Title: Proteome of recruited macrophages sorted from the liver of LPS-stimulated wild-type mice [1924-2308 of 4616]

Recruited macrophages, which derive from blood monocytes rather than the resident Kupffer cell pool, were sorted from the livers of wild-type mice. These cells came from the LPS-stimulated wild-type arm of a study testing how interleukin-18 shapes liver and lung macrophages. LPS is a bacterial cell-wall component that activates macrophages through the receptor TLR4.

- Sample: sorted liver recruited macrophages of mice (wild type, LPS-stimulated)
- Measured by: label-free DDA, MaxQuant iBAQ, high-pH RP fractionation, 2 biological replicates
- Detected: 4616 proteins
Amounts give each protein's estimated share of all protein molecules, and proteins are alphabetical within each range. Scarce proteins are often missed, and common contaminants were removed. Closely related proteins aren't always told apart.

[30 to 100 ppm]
gene	protein id	protein
Aaas	P58742	Aladin
Abat	P61922	4-aminobutyrate aminotransferase, mitochondrial
Aco1	P28271	Cytoplasmic aconitate hydratase
Acsl4	Q9QUJ7	Long-chain-fatty-acid--CoA ligase 4
Actr10	Q9QZB7	Actin-related protein 10
Adam9	Q61072	Disintegrin and metalloproteinase domain-containing protein 9
Adck1	Q9D0L4	AarF domain-containing protein kinase 1
Adgre5	Q9Z0M6	Adhesion G protein-coupled receptor E5
Adh5	P28474	Alcohol dehydrogenase class-3
Afg3l2	Q8JZQ2	Mitochondrial inner membrane m-AAA protease component AFG3L2
Aimp2	Q8R010	Aminoacyl tRNA synthase complex-interacting multifunctional protein 2
Aldh7a1	Q9DBF1	Alpha-aminoadipic semialdehyde dehydrogenase
Alg11	Q3TZM9	GDP-Man:Man(3)GlcNAc(2)-PP-Dol alpha-1,2-mannosyltransferase
Alg3	Q8K2A8	Dol-P-Man:Man(5)GlcNAc(2)-PP-Dol alpha-1,3-mannosyltransferase
Ap1b1	O35643	AP-1 complex subunit beta-1
Ap2a1	P17426	AP-2 complex subunit alpha-1
Apbb1ip	Q8R5A3	Amyloid beta A4 precursor protein-binding family B member 1-interacting protein
Api5	O35841	Apoptosis inhibitor 5
Apob	E9Q414	Apolipoprotein B-100
App	P12023	Amyloid-beta precursor protein
Arf5	P84084	ADP-ribosylation factor 5
Arhgef1	Q61210	Rho guanine nucleotide exchange factor 1
Arhgef6	Q8K4I3	Rho guanine nucleotide exchange factor 6
Arsg	Q3TYD4	Arylsulfatase G
Atg3	Q9CPX6	Ubiquitin-like-conjugating enzyme ATG3
Atxn10	P28658	Ataxin-10
Bcl2l13	P59017	Bcl-2-like protein 13
Bgn	P28653	Biglycan
Bnip1	Q6QD59	Vesicle transport protein SEC20
Bnip3l	Q9Z2F7	BCL2/adenovirus E1B 19 kDa protein-interacting protein 3-like
Bst2	Q8R2Q8	Bone marrow stromal antigen 2
C1qa	P98086	Complement C1q subcomponent subunit A
Cand1	Q6ZQ38	Cullin-associated NEDD8-dissociated protein 1
Cant1	Q8VCF1	Soluble calcium-activated nucleotidase 1
Card11	Q8CIS0	Caspase recruitment domain-containing protein 11
Card9	A2AIV8	Caspase recruitment domain-containing protein 9
Ccdc134	Q8C7V8	Coiled-coil domain-containing protein 134
Cd14	P10810	Monocyte differentiation antigen CD14
Cd151	O35566	CD151 antigen
Cd200r1	Q9ES57	Cell surface glycoprotein CD200 receptor 1
Cd34	Q64314	Hematopoietic progenitor cell antigen CD34
Cdc42bpb	Q7TT50	Serine/threonine-protein kinase MRCK beta
Cdc5l	Q6A068	Cell division cycle 5-like protein
Ces2a	Q8QZR3	Pyrethroid hydrolase Ces2a
Chd4	Q6PDQ2	Chromodomain-helicase-DNA-binding protein 4
Chrac1	Q9JKP8	Chromatin accessibility complex protein 1
Clcc1	Q99LI2	Chloride channel CLIC-like protein 1
Clec1b	Q9JL99	C-type lectin domain family 1 member B
Cltb	Q6IRU5	Clathrin light chain B
Coa6	Q8BGD8	Cytochrome c oxidase assembly factor 6 homolog
Col6a2	Q02788	Collagen alpha-2(VI) chain
Commd8	Q9CZG3	COMM domain-containing protein 8
Cops3	O88543	COP9 signalosome complex subunit 3
Cpsf6	Q6NVF9	Cleavage and polyadenylation specificity factor subunit 6
Cryzl2	Q3UNZ8	Quinone oxidoreductase-like protein 2
Csnk2a2	O54833	Casein kinase II subunit alpha'
Ctcf	Q61164	Transcriptional repressor CTCF
Ctnnb1	Q02248	Catenin beta-1
Cyp2d9	P11714	Cytochrome P450 2D9
Cyp2j5	O54749	Cytochrome P450 2J5
Dcaf7	P61963	DDB1- and CUL4-associated factor 7
Ddah2	Q99LD8	Putative hydrolase DDAH2
Ddx19a	Q61655	ATP-dependent RNA helicase DDX19A
Decr2	Q9WV68	Peroxisomal 2,4-dienoyl-CoA reductase [(3E)-enoyl-CoA-producing]
Dhrs7	Q9CXR1	Dehydrogenase/reductase SDR family member 7
Diablo	Q9JIQ3	Diablo IAP-binding mitochondrial protein
Dnajc11	Q5U458	DnaJ homolog subfamily C member 11
Dpf2	Q61103	Zinc finger protein ubi-d4
Dpy30	Q99LT0	Protein dpy-30 homolog
Dtymk	P97930	Thymidylate kinase
Ebna1bp2	Q9D903	Probable rRNA-processing protein EBP2
Ecm1	Q61508	Extracellular matrix protein 1
Eif4e	P63073	Eukaryotic translation initiation factor 4E
Eif5b	Q05D44	Eukaryotic translation initiation factor 5B
Elmo2	Q8BHL5	Engulfment and cell motility protein 2
Enpp4	Q8BTJ4	Bis(5'-adenosyl)-triphosphatase enpp4
Eps15	P42567	Epidermal growth factor receptor substrate 15
Erg	P81270	Transcriptional regulator ERG
Erg28	Q9ERY9	Ergosterol biosynthetic protein 28 homolog
Ergic2	Q9CR89	Endoplasmic reticulum-Golgi intermediate compartment protein 2
Ergic3	Q9CQE7	Endoplasmic reticulum-Golgi intermediate compartment protein 3
Erlec1	Q8VEH8	Endoplasmic reticulum lectin 1
Exosc3	Q7TQK4	Exosome complex component RRP40
Fam234a	Q8C0Z1	Protein FAM234A
Farsb	Q9WUA2	Phenylalanine--tRNA ligase beta subunit
Fhod1	Q6P9Q4	FH1/FH2 domain-containing protein 1
Fkbp4	P30416	Peptidyl-prolyl cis-trans isomerase FKBP4
Flot2	Q60634	Flotillin-2
Fnbp1	Q80TY0	Formin-binding protein 1
Gadd45gip1	Q9CR59	Large ribosomal subunit protein mL64
Galnt1	O08912	Polypeptide N-acetylgalactosaminyltransferase 1
Gatm	Q9D964	Glycine amidinotransferase, mitochondrial
Ggt5	Q9Z2A9	Glutathione hydrolase 5 proenzyme
Git2	Q9JLQ2	ARF GTPase-activating protein GIT2
Gmppb	Q8BTZ7	Mannose-1-phosphate guanylyltransferase catalytic subunit beta
Gmpr	Q9DCZ1	GMP reductase 1
Golga2	Q921M4	Golgin subfamily A member 2
Golga5	Q9QYE6	Golgin subfamily A member 5
Golga7	Q91W53	Golgin subfamily A member 7
Gsdmd	Q9D8T2	Gasdermin-D
Gsta3/Gsta2/Gsta1	P30115	Glutathione S-transferase A3
H6pd	Q8CFX1	GDH/6PGL endoplasmic bifunctional protein
Hacl1	Q9QXE0	2-hydroxyacyl-CoA lyase 1
Hdhd2	Q3UGR5	Haloacid dehalogenase-like hydrolase domain-containing protein 2
Hdhd5	Q91WM2	Haloacid dehalogenase-like hydrolase domain-containing 5
Hdlbp	Q8VDJ3	Vigilin
Hfe	P70387	Hereditary hemochromatosis protein homolog
Hsd3b3/Hsd3b6/Hsd3b2	P26150	3 beta-hydroxysteroid dehydrogenase/Delta 5-->4-isomerase type 3
Hspa13	Q8BM72	Heat shock 70 kDa protein 13
Hycc1	Q6P9N1	Hyccin
Igtp	Q9DCE9	Immunity-related GTPase family M protein 3
Ilf3	Q9Z1X4	Interleukin enhancer-binding factor 3
Ipo5	Q8BKC5	Importin-5
Itga3	Q62470	Integrin alpha-3
Kcnab2	P62482	Voltage-gated potassium channel subunit beta-2
Kcnn3	P58391	Small conductance calcium-activated potassium channel protein 3
Krt18	P05784	Keratin, type I cytoskeletal 18
Krt19	P19001	Keratin, type I cytoskeletal 19
Krt8	P11679	Keratin, type II cytoskeletal 8
Lair1	Q8BG84	Leukocyte-associated immunoglobulin-like receptor 1
Lama5	Q61001	Laminin subunit alpha-5
Lemd2	Q6DVA0	LEM domain-containing protein 2
Lgals8	Q9JL15	Galectin-8
Lipt2	Q9D009	Octanoyl-[acyl-carrier-protein]:protein N-octanoyltransferase LIPT2, mitochondrial
Lmf1	Q3U3R4	Lipase maturation factor 1
Lmf2	Q8C3X8	Lipase maturation factor 2
Lonp2	Q9DBN5	Lon protease homolog 2, peroxisomal
Luc7l3	Q5SUF2	Luc7-like protein 3
Lyz1	P17897	Lysozyme C-1
Map2k1	P31938	Dual specificity mitogen-activated protein kinase kinase 1
Map4	P27546	Microtubule-associated protein 4
Mapk14	P47811	Mitogen-activated protein kinase 14
Mcoln3	Q8R4F0	Mucolipin-3
Mob1b/Mob1a	Q8BPB0	MOB kinase activator 1B
Mrpl1	Q99N96	Large ribosomal subunit protein uL1m
Mrpl15	Q9CPR5	Large ribosomal subunit protein uL15m
Mrpl4	Q9DCU6	Large ribosomal subunit protein uL4m
Mrpl42	Q9CPV3	Large ribosomal subunit protein mL42
Mrpl44	Q9CY73	Large ribosomal subunit protein mL44
Mrpl48	Q8JZS9	Large ribosomal subunit protein mL48
Mrps15	Q9DC71	Small ribosomal subunit protein uS15m
Mrps18c	Q8R2L5	Small ribosomal subunit protein bS18m
Mycbp	Q9EQS3	c-Myc-binding protein
Naa40	Q8VE10	N-alpha-acetyltransferase 40
Nagk	Q9QZ08	N-acetyl-D-glucosamine kinase
Ndc1	Q8VCB1	Nucleoporin NDC1
Ndrg1	Q62433	Protein NDRG1
Nit1	Q8VDK1	Deaminated glutathione amidase
NP_001028498.2	NP_001028498.2	dehydrogenase/reductase SDR family member on chromosome X homolog precursor
NP_001104493.1	NP_001104493.1	runt-related transcription factor 1 isoform 3
NP_001153084.1	NP_001153084.1	leucine-rich repeat-containing protein 57 isoform c
NP_001157528.1	NP_001157528.1	phospholipase D1
NP_001157728.1	NP_001157728.1	tropomyosin alpha-1 chain isoform 10
NP_001186931.1	NP_001186931.1	transmembrane protein with metallophosphoesterase domain
NP_001229938.1	NP_001229938.1	collagen alpha-3(VI) chain isoform 2 precursor
NP_031952.2	NP_031952.2	aminoacyl tRNA synthase complex-interacting multifunctional protein 1
NP_031967.2	NP_031967.2	syntaxin-2
NP_032823.2	NP_032823.2	pyruvate carboxylase, mitochondrial isoform 2
NP_033131.2	NP_033131.2	ras suppressor protein 1
NP_057899.2	NP_057899.2	heterogeneous nuclear ribonucleoprotein D-like
NP_067617.3	NP_067617.3	agrin precursor
NP_067624.2	NP_067624.2	myosin regulatory light chain 10 isoform 1
NP_080303.1	NP_080303.1	prefoldin subunit 1
NP_082803.1	NP_082803.1	protein FAM177A1
NP_476513.2	NP_476513.2	far upstream element-binding protein 1
NP_598431.1	NP_598431.1	sulfotransferase 1A1
NP_598841.1	NP_598841.1	filamin-B
NP_619613.2	NP_619613.2	stabilin-1 precursor
NP_666123.2	NP_666123.2	Rho GTPase activating protein 9
NP_766081.1	NP_766081.1	protein diaphanous homolog 2
Nup35	Q8R4R6	Nucleoporin NUP35
Nup62	Q63850	Nuclear pore glycoprotein p62
Nutf2	P61971	Nuclear transport factor 2
Pakap	O54931	PALM2-AKAP2 fusion protein
Park7	Q99LX0	Parkinson disease protein 7 homolog
Parvg	Q9ERD8	Gamma-parvin
Pdk3	Q922H2	[Pyruvate dehydrogenase (acetyl-transferring)] kinase isozyme 3, mitochondrial
Pdp1	Q3UV70	[Pyruvate dehydrogenase [acetyl-transferring]]-phosphatase 1, mitochondrial
Pea15	Q62048	Astrocytic phosphoprotein PEA-15
Peds1	Q99LQ7	Plasmanylethanolamine desaturase 1
Pelp1	Q9DBD5	Proline-, glutamic acid- and leucine-rich protein 1
Pex16	Q91XC9	Peroxisomal membrane protein PEX16
Pgls	Q9CQ60	6-phosphogluconolactonase
Pip4k2a	O70172	Phosphatidylinositol 5-phosphate 4-kinase type-2 alpha
Plec	Q9QXS1	Plectin
Pmpca	Q9DC61	Mitochondrial-processing peptidase subunit alpha
Poglut1	Q8BYB9	Protein O-glucosyltransferase 1
Polr2c	P97760	DNA-directed RNA polymerase II subunit RPB3
Polr2h	Q923G2	DNA-directed RNA polymerases I, II, and III subunit RPABC3
Ppic	P30412	Peptidyl-prolyl cis-trans isomerase C
Ppp2r2a	Q6P1F6	Serine/threonine-protein phosphatase 2A 55 kDa regulatory subunit B alpha isoform
Ppt2	O35448	Lysosomal thioesterase PPT2
Prkar1a	Q9DBC7	cAMP-dependent protein kinase type I-alpha regulatory subunit
Prkcd	P28867	Protein kinase C delta type
Prxl2a	Q9CYH2	Peroxiredoxin-like 2A
Psmc3	O88685	26S proteasome regulatory subunit 6A
Psmd13	Q9WVJ2	26S proteasome non-ATPase regulatory subunit 13
Psmd3	P14685	26S proteasome non-ATPase regulatory subunit 3
Psmd5	Q8BJY1	26S proteasome non-ATPase regulatory subunit 5
Psmd9	Q9CR00	26S proteasome non-ATPase regulatory subunit 9
Psme2	P97372	Proteasome activator complex subunit 2
Pspc1	Q8R326	Paraspeckle component 1
Pxn	Q8VI36	Paxillin
Pygb	Q8CI94	Glycogen phosphorylase, brain form
Q8VE95	Q8VE95	UPF0598 protein C8orf82 homolog
Q9CYS6	Q9CYS6	Uncharacterized protein C2orf72 homolog
Qars1	Q8BML9	Glutamine--tRNA ligase
Qdpr	Q8BVI4	Dihydropteridine reductase
Qki	Q9QYS9	KH domain-containing RNA-binding protein QKI
Rab24	P35290	Ras-related protein Rab-24
Rab4b	Q91ZR1	Ras-related protein Rab-4B
Rabac1	Q9Z0S9	Prenylated Rab acceptor protein 1
Ranbp1	P34022	Ran-specific GTPase-activating protein
Rars1	Q9D0I9	Arginine--tRNA ligase, cytoplasmic
Rasip1	Q3U0S6	Ras-interacting protein 1
Rbm14	Q8C2Q3	RNA-binding protein 14
Rcc2	Q8BK67	Protein RCC2
Rdx	P26043	Radixin
Rela	Q04207	Transcription factor p65
Rhof	Q8BYP3	Rho-related GTP-binding protein RhoF
Rnf149	Q3U2C5	E3 ubiquitin-protein ligase RNF149
Rnpep	Q8VCT3	Aminopeptidase B
Rpa3	Q9CQ71	Replication protein A 14 kDa subunit
Sco1	Q5SUC9	Protein SCO1 homolog, mitochondrial
Sco2	Q8VCL2	Protein SCO2 homolog, mitochondrial
Sdr39u1	Q5M8N4	Epimerase family protein SDR39U1
Selenoh	Q3UQA7	Selenoprotein H
Septin8	Q8CHH9	Septin-8
Sf3b4	Q8QZY9	Splicing factor 3B subunit 4
Sfxn5	Q925N0	Sideroflexin-5
Skic8	Q9ERF3	Superkiller complex protein 8
Skp1	Q9WTX5	S-phase kinase-associated protein 1
Slc27a1	Q60714	Long-chain fatty acid transport protein 1
Slc27a4	Q91VE0	Long-chain fatty acid transport protein 4
Slc2a1	P17809	Solute carrier family 2, facilitated glucose transporter member 1
Slc2a8	Q9JIF3	Solute carrier family 2, facilitated glucose transporter member 8
Slc35e1	Q8CD26	Solute carrier family 35 member E1
Slc38a3	Q9DCP2	Sodium-coupled neutral amino acid transporter 3
Slc38a9	Q8BGD6	Neutral amino acid transporter 9
Slc41a3	Q921R8	Solute carrier family 41 member 3
Slc6a6	O35316	Sodium- and chloride-dependent taurine transporter
Slc7a8	Q9QXW9	Large neutral amino acids transporter small subunit 2
Slc9a6	A1L3P4	Sodium/hydrogen exchanger 6
Slirp	Q9D8T7	SRA stem-loop-interacting RNA-binding protein, mitochondrial
Smarce1	O54941	SWI/SNF-related matrix-associated actin-dependent regulator of chromatin subfamily E member 1
Smc1a	Q9CU62	Structural maintenance of chromosomes protein 1A
Smpd4	Q6ZPR5	Sphingomyelin phosphodiesterase 4
Smpdl3b	P58242	Acid sphingomyelinase-like phosphodiesterase 3b
Snd1	Q78PY7	Staphylococcal nuclease domain-containing protein 1
Snw1	Q9CSN1	SNW domain-containing protein 1
Snx27	Q3UHD6	Sorting nexin-27
Sowahc	Q8C0J6	Ankyrin repeat domain-containing protein SOWAHC
Srsf2	Q62093	Serine/arginine-rich splicing factor 2
Stam	P70297	Signal transducing adapter molecule 1
Stat3	P42227	Signal transducer and activator of transcription 3
Stub1	Q9WUD1	E3 ubiquitin-protein ligase CHIP
Supt4h1b/Supt4h1a	Q9Z199	Transcription elongation factor SPT4-B
Surf1	P09925	Surfeit locus protein 1
Taf10	Q8K0H5	Transcription initiation factor TFIID subunit 10
Tbl2	Q9R099	Transducin beta-like protein 2
Tbrg4	Q91YM4	FAST kinase domain-containing protein 4
Themis2	Q91YX0	Protein THEMIS2
Thrap3	Q569Z6	Thyroid hormone receptor-associated protein 3
Tmed3	Q78IS1	Transmembrane emp24 domain-containing protein 3
Tmem104	Q3TB48	Transmembrane protein 104
Tmem192	Q9CXT7	Transmembrane protein 192
Tmem41b	Q8K1A5	Transmembrane protein 41B
Tmem65	Q4VAE3	Transmembrane protein 65
Tmt1b	Q9DD20	Thiol S-methyltransferase TMT1B
Tnfaip8	Q921Z5	Tumor necrosis factor alpha-induced protein 8
Tnfaip8l2	Q9D8Y7	Tumor necrosis factor alpha-induced protein 8-like protein 2
Tor1a	Q9ER39	Torsin-1A
Tor4a	Q8BH02	Torsin-4A
Tpr	F6ZDS4	Nucleoprotein TPR
Tradd	Q3U0V2	Tumor necrosis factor receptor type 1-associated DEATH domain protein
Trim14	Q8BVW3	Tripartite motif-containing protein 14
Trp53i11	Q4QQM4	Tumor protein p53-inducible protein 11
Tubb2a/Tubb2b	Q7TMM9	Tubulin beta-2A chain
Tusc1	Q673H1	Tumor suppressor candidate gene 1 protein homolog
Ube2i	P63280	SUMO-conjugating enzyme UBC9
Upf1	Q9EPU0	Regulator of nonsense transcripts 1
Urah	Q9CRB3	5-hydroxyisourate hydrolase
Uso1	Q9Z1Z0	General vesicular transport factor p115
Usp5	P56399	Ubiquitin carboxyl-terminal hydrolase 5
Vav1	P27870	Proto-oncogene vav
Vma22	Q8VE99	Vacuolar ATPase assembly protein VMA22
Wbp2	P97765	WW domain-binding protein 2
Wdfy1	E9Q4P1	WD repeat and FYVE domain-containing protein 1
XP_001473745.1	XP_001473745.1	protein BUD31 homolog isoform 2
XP_003945944.1	XP_003945944.1	polyribonucleotide nucleotidyltransferase 1, mitochondrial
Xrcc6	P23475	X-ray repair cross-complementing protein 6
Zcchc8	Q9CYA6	Zinc finger CCHC domain-containing protein 8
Zfpl1	Q9DB43	Zinc finger protein-like 1
Znf22	Q9ERU3	Zinc finger protein 22

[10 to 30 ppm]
gene name	protein id	name
Abraxas2	Q3TCJ1	BRISC complex subunit Abraxas 2
Adcy7	P51829	Adenylate cyclase type 7
Adk	P55264	Adenosine kinase
Amdhd2	Q8JZV7	N-acetylglucosamine-6-phosphate deacetylase
Ankfy1	Q810B6	Rabankyrin-5
Arl11	Q6P3A9	ADP-ribosylation factor-like protein 11
Atp2b4	Q6Q477	Plasma membrane calcium-transporting ATPase 4
Atp6ap2	Q9CYN9	Renin receptor
Atp8a1	P70704	Phospholipid-transporting ATPase IA
B3gat3	P58158	Galactosylgalactosylxylosylprotein 3-beta-glucuronosyltransferase 3
Babam2	Q8K3W0	BRISC and BRCA1-A complex member 2
Casp1	P29452	Caspase-1
Ccdc90b	Q8C3X2	Coiled-coil domain-containing protein 90B, mitochondrial
Ces3b	Q8VCU1	Carboxylesterase 3B
Comp	Q9R0G6	Cartilage oligomeric matrix protein
Cpne2	P59108	Copine-2
Crkl	P47941	Crk-like protein
Cryab	P23927	Alpha-crystallin B chain
Ctdsp1	P58466	Carboxy-terminal domain RNA polymerase II polypeptide A small phosphatase 1
Ddb1	Q3U1J4	DNA damage-binding protein 1
Ddx18	Q8K363	ATP-dependent RNA helicase DDX18
Dipk1a	Q9D6I7	Divergent protein kinase domain 1A
Dnpep	Q9Z2W0	Aspartyl aminopeptidase
Eif5	P59325	Eukaryotic translation initiation factor 5
Eipr1	Q8K0G5	EARP and GARP complex-interacting protein 1
Eps15l1	Q60902	Epidermal growth factor receptor substrate 15-like 1
Fam136a	Q9CR98	Protein FAM136A
Fas	P25446	Tumor necrosis factor receptor superfamily member 6
Fcho2	Q3UQN2	F-BAR domain only protein 2
Galnt3	P70419	Polypeptide N-acetylgalactosaminyltransferase 3
Gbp2	Q9Z0E6	Guanylate-binding protein 2
Ggta1	P23336	N-acetyllactosaminide alpha-1,3-galactosyltransferase
Gstz1	Q9WVL0	Maleylacetoacetate isomerase
Hs2st1	Q8R3H7	Heparan sulfate 2-O-sulfotransferase 1
Hscb	Q8K3A0	Iron-sulfur cluster co-chaperone protein HscB
Ldhb	P16125	L-lactate dehydrogenase B chain
Lin7c/Lin7a	O88952	Protein lin-7 homolog C
Lpcat2	Q8BYI6	Lysophosphatidylcholine acyltransferase 2
Lrrfip2	Q91WK0	Leucine-rich repeat flightless-interacting protein 2
Magohb	Q9CQL1	Protein mago nashi homolog 2
Mgat2	Q921V5	Alpha-1,6-mannosyl-glycoprotein 2-beta-N-acetylglucosaminyltransferase
Mia3	Q8BI84	Transport and Golgi organization protein 1 homolog
Mrpl37	Q921S7	Large ribosomal subunit protein mL37
Mrpl51	Q9CPY1	Large ribosomal subunit protein mL51
Mrto4	Q9D0I8	mRNA turnover protein 4 homolog
Ncoa5	Q91W39	Nuclear receptor coactivator 5
Nifk	Q91VE6	MKI67 FHA domain-interacting nucleolar phosphoprotein
NP_001139494.1	NP_001139494.1	WD repeat- and FYVE domain-containing protein 4
NP_001161745.1	NP_001161745.1	Sec24 related gene family, member C isoform 2
NP_035067.2	NP_035067.2	GTPase NRas precursor
NP_666257.2	NP_666257.2	tyrosine-protein kinase JAK1
Nt5c	Q9JM14	5'(3')-deoxyribonucleotidase, cytosolic type
Nubp2	Q9R061	Cytosolic Fe-S cluster assembly factor NUBP2
Pip4k2c	Q91XU3	Phosphatidylinositol 5-phosphate 4-kinase type-2 gamma
Plekho2	Q8K124	Pleckstrin homology domain-containing family O member 2
Plin2	P43883	Perilipin-2
Plrg1	Q922V4	Pleiotropic regulator 1
Pofut1	Q91ZW2	GDP-fucose protein O-fucosyltransferase 1
Poldip2	Q91VA6	Polymerase delta-interacting protein 2
Ppm1g	Q61074	Protein phosphatase 1G
Ppp1r7	Q3UM45	Protein phosphatase 1 regulatory subunit 7
Prelid1	Q8R107	PRELI domain-containing protein 1, mitochondrial
Prpf4	Q9DAW6	U4/U6 small nuclear ribonucleoprotein Prp4
Psma1	Q9R1P4	Proteasome subunit alpha type-1
Psmd12	Q9D8W5	26S proteasome non-ATPase regulatory subunit 12
Pstpip2	Q99M15	Proline-serine-threonine phosphatase-interacting protein 2
Pum3	Q8BKS9	Pumilio homolog 3
Rnf121	Q8R1Z9	E3 ubiquitin ligase Rnf121
Serpina1c/Serpina1a	Q00896	Alpha-1-antitrypsin 1-3
Sgta	Q8BJU0	Small glutamine-rich tetratricopeptide repeat-containing protein alpha
Slc38a7	Q8BWH0	Sodium-coupled neutral amino acid transporter 7
Slc9a1	Q61165	Sodium/hydrogen exchanger 1
Smarcb1	Q9Z0H3	SWI/SNF-related matrix-associated actin-dependent regulator of chromatin subfamily B member 1
Sphk2	Q9JIA7	Sphingosine kinase 2
Sumf1	Q8R0F3	Formylglycine-generating enzyme
Thap11	Q9JJD0	THAP domain-containing protein 11
Tmem135	Q9CYV5	Transmembrane protein 135
Tmem168	Q91VX9	Transmembrane protein 168
Tmtc3	Q8BRH0	Protein O-mannosyl-transferase TMTC3
Tspan15	F7BWT7	Tetraspanin-15
Tubg1/Tubg2	P83887	Tubulin gamma-1 chain
Ugt1a9	Q62452	UDP-glucuronosyltransferase 1A9
Usp14	Q9JMA1	Ubiquitin carboxyl-terminal hydrolase 14
Vps45	P97390	Vacuolar protein sorting-associated protein 45
Vti1a	O89116	Vesicle transport through interaction with t-SNAREs homolog 1A
Vwa8	Q8CC88	von Willebrand factor A domain-containing protein 8
XP_001471801.3	XP_001471801.3	exocyst complex component 3-like 2
XP_003689432.1	XP_003689432.1	sulfatase-modifying factor 2 isoform 2
Yipf6	Q8BR70	Protein YIPF6
Zdhhc13	Q9CWU2	Palmitoyltransferase ZDHHC13
Zyx	Q62523	Zyxin